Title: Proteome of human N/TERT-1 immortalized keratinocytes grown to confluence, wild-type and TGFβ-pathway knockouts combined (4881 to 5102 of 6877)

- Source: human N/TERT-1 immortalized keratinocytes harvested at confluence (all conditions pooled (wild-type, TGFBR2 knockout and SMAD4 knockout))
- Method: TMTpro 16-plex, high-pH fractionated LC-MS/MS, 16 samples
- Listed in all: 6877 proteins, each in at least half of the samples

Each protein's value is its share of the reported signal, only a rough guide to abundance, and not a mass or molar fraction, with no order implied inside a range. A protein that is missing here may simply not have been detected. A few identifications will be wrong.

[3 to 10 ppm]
Gene name,Protein id,Description
ACSS2,Q9NR19,"Acetyl-coenzyme A synthetase, cytoplasmic"
ACVR1B,P36896,Activin receptor type-1B
ADAMTS1,Q9UHI8,A disintegrin and metalloproteinase with thrombospondin motifs 1
ADPRS,Q9NX46,ADP-ribosylhydrolase ARH3
AKAP13,Q12802,A-kinase anchor protein 13
ALG12,Q9BV10,"Dol-P-Man:Man(7)GlcNAc(2)-PP-Dol alpha-1,6-mannosyltransferase"
ALKBH1,Q13686,Nucleic acid dioxygenase ALKBH1
ANKRD13A,Q8IZ07,Ankyrin repeat domain-containing protein 13A
AP1AR,Q63HQ0,AP-1 complex-associated regulatory protein
AP3S1,Q92572,AP-3 complex subunit sigma-1
APH1A,Q96BI3,Gamma-secretase subunit APH-1A
APPL2,Q8NEU8,DCC-interacting protein 13-beta
ARHGAP23,Q9P227,Rho GTPase-activating protein 23
BABAM2,Q9NXR7,BRISC and BRCA1-A complex member 2
BCL9L,Q86UU0,B-cell CLL/lymphoma 9-like protein
BLOC1S2,Q6QNY1,Biogenesis of lysosome-related organelles complex 1 subunit 2
BLVRB,P30043,Flavin reductase (NADPH)
BLZF1,Q9H2G9,Golgin-45
BMI1,P35226,Polycomb complex protein BMI-1
BRD9,Q9H8M2,Bromodomain-containing protein 9
BTD,P43251,Biotinidase
C18orf21,Q32NC0,UPF0711 protein C18orf21
C1RL,Q9NZP8,Complement C1r subcomponent-like protein
C9orf78,Q9NZ63,Splicing factor C9orf78
CAMK2G,Q13555,Calcium/calmodulin-dependent protein kinase type II subunit gamma
CARM1,Q86X55,Histone-arginine methyltransferase CARM1
CCDC25,Q86WR0,Coiled-coil domain-containing protein 25
CCNC,P24863,Cyclin-C
CDK5,Q00535,Cyclin-dependent kinase 5
CDKN1A,P38936,Cyclin-dependent kinase inhibitor 1
CEBPA,P49715,CCAAT/enhancer-binding protein alpha
CENPI,Q92674,Centromere protein I
CENPU,Q71F23,Centromere protein U
CEP120,Q8N960,Centrosomal protein of 120 kDa
CEP55,Q53EZ4,Centrosomal protein of 55 kDa
CFDP1,Q9UEE9,Craniofacial development protein 1
CGREF1,Q99674,Cell growth regulator with EF hand domain protein 1
CHST3,Q7LGC8,Carbohydrate sulfotransferase 3
CNOT11,Q9UKZ1,CCR4-NOT transcription complex subunit 11
COG1,Q8WTW3,Conserved oligomeric Golgi complex subunit 1
COL4A6,Q14031,Collagen alpha-6(IV) chain
COPS7B,Q9H9Q2,COP9 signalosome complex subunit 7b
CTSS,P25774,Cathepsin S
CYP2J2,P51589,Cytochrome P450 2J2
CYSTM1,Q9H1C7,Cysteine-rich and transmembrane domain-containing protein 1
DCTN6,O00399,Dynactin subunit 6
DERL2,Q9GZP9,Derlin-2
DESI2,Q9BSY9,Deubiquitinase DESI2
DMAC2L,Q99766,"ATP synthase subunit s, mitochondrial"
DNAJC2,Q99543,DnaJ homolog subfamily C member 2
EAF1,Q96JC9,ELL-associated factor 1
EDC3,Q96F86,Enhancer of mRNA-decapping protein 3
EMC6,Q9BV81,ER membrane protein complex subunit 6
ENSA,O43768,Alpha-endosulfine
ENTPD3,O75355,Ectonucleoside triphosphate diphosphohydrolase 3
EPB41L4B,Q9H329,Band 4.1-like protein 4B
FAM76B,Q5HYJ3,Protein FAM76B
FANCD2,Q9BXW9,Fanconi anemia group D2 protein
FASTKD3,Q14CZ7,"FAST kinase domain-containing protein 3, mitochondrial"
FBXO2,Q9UK22,F-box only protein 2
FBXO45,P0C2W1,F-box/SPRY domain-containing protein 1
FHOD1,Q9Y613,FH1/FH2 domain-containing protein 1
FKBP7,Q9Y680,Peptidyl-prolyl cis-trans isomerase FKBP7
FLG,P20930,Filaggrin
FLVCR1,Q9Y5Y0,Choline/ethanolamine transporter FLVCR1
FUT11,Q495W5,GDP-fucose protein O-fucosyltransferase 4
GABARAP,O95166,Gamma-aminobutyric acid receptor-associated protein
GGA2,Q9UJY4,ADP-ribosylation factor-binding protein GGA2
GMEB2,Q9UKD1,Glucocorticoid modulatory element-binding protein 2
GOLT1B,Q9Y3E0,Vesicle transport protein GOT1B
GRK6,P43250,G protein-coupled receptor kinase 6
GTF2A2,P52657,Transcription initiation factor IIA subunit 2
GTF2B,Q00403,Transcription initiation factor IIB
GZF1,Q9H116,GDNF-inducible zinc finger protein 1
HPDL,Q96IR7,4-hydroxyphenylpyruvate dioxygenase-like protein
HSF1,Q00613,Heat shock factor protein 1
IFT20,Q8IY31,Intraflagellar transport protein 20 homolog
ITPA,Q9BY32,Inosine triphosphate pyrophosphatase
ITPK1,Q13572,Inositol-tetrakisphosphate 1-kinase
JAG2,Q9Y219,Protein jagged-2
JPT1,Q9UK76,Jupiter microtubule associated homolog 1
JUN,P05412,Transcription factor Jun
KIF22,Q14807,Kinesin-like protein KIF22
KIFC1,Q9BW19,Kinesin-like protein KIFC1
KLHL13,Q9P2N7,Kelch-like protein 13
KLK5,Q9Y337,Kallikrein-5
KMT2B,Q9UMN6,Histone-lysine N-methyltransferase 2B
LANCL2,Q9NS86,LanC-like protein 2
LPAR1,Q92633,Lysophosphatidic acid receptor 1
LRATD2,Q96KN1,Protein LRATD2
LRP11,Q86VZ4,Low-density lipoprotein receptor-related protein 11
MAN2A2,P49641,Alpha-mannosidase 2x
MAP2K2,P36507,Dual specificity mitogen-activated protein kinase kinase 2
MAPK3,P27361,Mitogen-activated protein kinase 3
MARCHF6,O60337,E3 ubiquitin-protein ligase MARCHF6
MAT2B,Q9NZL9,Methionine adenosyltransferase 2 subunit beta
MED21,Q13503,Mediator of RNA polymerase II transcription subunit 21
MED25,Q71SY5,Mediator of RNA polymerase II transcription subunit 25
MFSD1,Q9H3U5,Lysosomal dipeptide transporter MFSD1
MFSD12,Q6NUT3,Major facilitator superfamily domain-containing protein 12
MFSD6,Q6ZSS7,Major facilitator superfamily domain-containing protein 6
MGAT5,Q09328,"Alpha-1,6-mannosylglycoprotein 6-beta-N-acetylglucosaminyltransferase A"
MICA,Q29983,MHC class I polypeptide-related sequence A
MIOS,Q9NXC5,GATOR2 complex protein MIOS
MKRN1,Q9UHC7,E3 ubiquitin-protein ligase makorin-1
MLH1,P40692,DNA mismatch repair protein Mlh1
MLLT1,Q03111,Protein ENL
MREG,Q8N565,Melanoregulin
MTHFS,P49914,5-formyltetrahydrofolate cyclo-ligase
MTRF1,O75570,"Peptide chain release factor 1, mitochondrial"
MVD,P53602,Diphosphomevalonate decarboxylase
MXRA5,Q9NR99,Matrix-remodeling-associated protein 5
MYC,P01106,Myc proto-oncogene protein
NAE1,Q13564,NEDD8-activating enzyme E1 regulatory subunit
NAPRT,Q6XQN6,Nicotinate phosphoribosyltransferase
NDUFAF6,Q330K2,"NADH dehydrogenase (ubiquinone) complex I, assembly factor 6"
NEDD1,Q8NHV4,Protein NEDD1
NME6,O75414,Nucleoside diphosphate kinase 6
NRG1,Q02297,"Pro-neuregulin-1, membrane-bound isoform"
NSD1,Q96L73,"Histone-lysine N-methyltransferase, H3 lysine-36 specific"
NUDT12,Q9BQG2,NAD-capped RNA hydrolase NUDT12
OCLN,Q16625,Occludin
OPTN,Q96CV9,Optineurin
OTUD4,Q01804,OTU domain-containing protein 4
PAK4,O96013,Serine/threonine-protein kinase PAK 4
PATL1,Q86TB9,Protein PAT1 homolog 1
PDSS1,Q5T2R2,All trans-polyprenyl-diphosphate synthase PDSS1
PEAK1,Q9H792,Inactive tyrosine-protein kinase PEAK1
PEPD,P12955,Xaa-Pro dipeptidase
PGAP1,Q75T13,GPI inositol-deacylase
PGS1,Q32NB8,"CDP-diacylglycerol--glycerol-3-phosphate 3-phosphatidyltransferase, mitochondrial"
PHAX,Q9H814,Phosphorylated adapter RNA export protein
PHLDA1,Q8WV24,Pleckstrin homology-like domain family A member 1
PHLDA3,Q9Y5J5,Pleckstrin homology-like domain family A member 3
PIBF1,Q8WXW3,Progesterone-induced-blocking factor 1
PIGH,Q14442,Phosphatidylinositol N-acetylglucosaminyltransferase subunit H
PITPNA,Q00169,Phosphatidylinositol transfer protein alpha isoform
PLAUR,Q03405,Urokinase plasminogen activator surface receptor
PMVK,Q15126,Phosphomevalonate kinase
POGLUT3,Q7Z4H8,Protein O-glucosyltransferase 3
POLR2I,P36954,DNA-directed RNA polymerase II subunit RPB9
PPP2R1B,P30154,Serine/threonine-protein phosphatase 2A 65 kDa regulatory subunit A beta isoform
PPP3CB,P16298,Serine/threonine-protein phosphatase 2B catalytic subunit beta isoform
PPT2,Q9UMR5,Lysosomal thioesterase PPT2
PUS7,Q96PZ0,Pseudouridylate synthase 7 homolog
PUSL1,Q8N0Z8,tRNA pseudouridine synthase-like 1
PXDN,Q92626,Peroxidasin homolog
QSER1,Q2KHR3,Glutamine and serine-rich protein 1
RASSF1,Q9NS23,Ras association domain-containing protein 1
RBM4B,Q9BQ04,RNA-binding protein 4B
RBPJ,Q06330,Recombining binding protein suppressor of hairless
RFX5,P48382,DNA-binding protein RFX5
RGS12,O14924,Regulator of G-protein signaling 12
RHBDD1,Q8TEB9,Rhomboid-related protein 4
RMC1,Q96DM3,Regulator of MON1-CCZ1 complex
RMND5A,Q9H871,E3 ubiquitin-protein transferase RMND5A
ROCK2,O75116,Rho-associated protein kinase 2
RTF2,Q9BY42,Replication termination factor 2
SAA1,P0DJI8,Serum amyloid A-1 protein
SDHAF4,Q5VUM1,"Succinate dehydrogenase assembly factor 4, mitochondrial"
SEZ6L2,Q6UXD5,Seizure 6-like protein 2
SFXN5,Q8TD22,Sideroflexin-5
SGMS1,Q86VZ5,Phosphatidylcholine:ceramide cholinephosphotransferase 1
SIRT5,Q9NXA8,"NAD-dependent protein deacylase sirtuin-5, mitochondrial"
SLC17A5,Q9NRA2,Sialin
SLC23A2,Q9UGH3,Solute carrier family 23 member 2
SLC25A19,Q9HC21,Mitochondrial thiamine pyrophosphate carrier
SLC25A30,Q5SVS4,Kidney mitochondrial carrier protein 1
SLC37A4,O43826,Glucose-6-phosphate exchanger SLC37A4
SLCO3A1,Q9UIG8,Solute carrier organic anion transporter family member 3A1
SNX12,Q9UMY4,Sorting nexin-12
SNX17,Q15036,Sorting nexin-17
SOX11,P35716,Transcription factor SOX-11
SSH1,Q8WYL5,Protein phosphatase Slingshot homolog 1
ST6GALNAC2,Q9UJ37,"Alpha-N-acetylgalactosaminide alpha-2,6-sialyltransferase 2"
STAMBP,O95630,STAM-binding protein
STX2,P32856,Syntaxin-2
SUPT20H,Q8NEM7,Transcription factor SPT20 homolog
TAF7,Q15545,Transcription initiation factor TFIID subunit 7
TANC2,Q9HCD6,Protein TANC2
TELO2,Q9Y4R8,Telomere length regulation protein TEL2 homolog
TFAP2C,Q92754,Transcription factor AP-2 gamma
TGFBR1,P36897,TGF-beta receptor type-1
THAP11,Q96EK4,THAP domain-containing protein 11
TK2,O00142,"Thymidine kinase 2, mitochondrial"
TLE3,Q04726,Transducin-like enhancer protein 3
TMEM131L,A2VDJ0,Transmembrane protein 131-like
TMEM181,Q9P2C4,Transmembrane protein 181
TMEM184C,Q9NVA4,Transmembrane protein 184C
TMEM87B,Q96K49,Transmembrane protein 87B
TMPRSS11E,Q9UL52,Transmembrane protease serine 11E
TNFSF10,P50591,Tumor necrosis factor ligand superfamily member 10
TRAPPC12,Q8WVT3,Trafficking protein particle complex subunit 12
TRAPPC14,Q8WVR3,Trafficking protein particle complex subunit 14
TRIM11,Q96F44,E3 ubiquitin-protein ligase TRIM11
TRIM13,O60858,E3 ubiquitin-protein ligase TRIM13
TRIM41,Q8WV44,E3 ubiquitin-protein ligase TRIM41
TRIO,O75962,Triple functional domain protein
TWNK,Q96RR1,Twinkle mtDNA helicase
UBLCP1,Q8WVY7,Ubiquitin-like domain-containing CTD phosphatase 1
UBN1,Q9NPG3,Ubinuclein-1
UBN2,Q6ZU65,Ubinuclein-2
UBR2,Q8IWV8,E3 ubiquitin-protein ligase UBR2
UGT1A6,P19224,UDP-glucuronosyltransferase 1A6
UPF3B,Q9BZI7,Regulator of nonsense transcripts 3B
UPP1,Q16831,Uridine phosphorylase 1
UQCC4,Q4G0I0,Ubiquinol-cytochrome c reductase complex assembly factor 4
USP42,Q9H9J4,Ubiquitin carboxyl-terminal hydrolase 42
USP46,P62068,Ubiquitin carboxyl-terminal hydrolase 46
VAMP4,O75379,Vesicle-associated membrane protein 4
VPS52,Q8N1B4,Vacuolar protein sorting-associated protein 52 homolog
VTA1,Q9NP79,Vacuolar protein sorting-associated protein VTA1 homolog
WASHC2C,Q9Y4E1,WASH complex subunit 2C
WDR37,Q9Y2I8,WD repeat-containing protein 37
YBEY,P58557,Endoribonuclease YbeY
ZBTB1,Q9Y2K1,Zinc finger and BTB domain-containing protein 1
ZNF444,Q8N0Y2,Zinc finger protein 444
ZNF532,Q9HCE3,Zinc finger protein 532
ZNF574,Q6ZN55,Zinc finger protein 574
ZNF701,Q9NV72,Zinc finger protein 701
ZNF706,Q9Y5V0,Zinc finger protein 706
ZNF770,Q6IQ21,Zinc finger protein 770